Trypanosoma cruzi C4B63_81g63 Glyceraldehyde-3-phosphate dehydrogenase [A0A2V2V0T2]

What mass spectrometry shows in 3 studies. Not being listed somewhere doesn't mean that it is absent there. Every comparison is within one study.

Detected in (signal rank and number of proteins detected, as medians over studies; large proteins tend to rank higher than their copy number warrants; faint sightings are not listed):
- trypomastigotes; rank 120 of 2300 (1 study)
- cultured cells (Trypanosoma cruzi with Rattus norvegicus); rank 270 of 3100 (1 study)
- cultured cells; rank 360 of 3200 (1 study)

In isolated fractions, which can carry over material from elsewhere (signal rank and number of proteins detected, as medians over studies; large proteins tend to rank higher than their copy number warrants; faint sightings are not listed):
- cultured cells, soluble fraction; rank 120 of 2000 (1 study)

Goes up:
- metacyclic trypomastigotes vs epimastigotes, in Trypanosoma cruzi Sylvio X10 metacyclic trypomastigotes purified from culture vs Trypanosoma cruzi Sylvio X10 epimastigotes from axenic culture: 1.6× (n=4)
- amastigotes vs epimastigotes, in Trypanosoma cruzi Sylvio X10 amastigotes purified from infected H9-C2 cardiomyocyte cultures vs Trypanosoma cruzi Sylvio X10 epimastigotes from axenic culture: 1.3× (n=4)
- cell-derived trypomastigotes vs epimastigotes, in Trypanosoma cruzi Sylvio X10 cell culture-derived trypomastigotes from infected H9-C2 cardiomyocyte cultures vs Trypanosoma cruzi Sylvio X10 epimastigotes from axenic culture: 3.2× (n=4)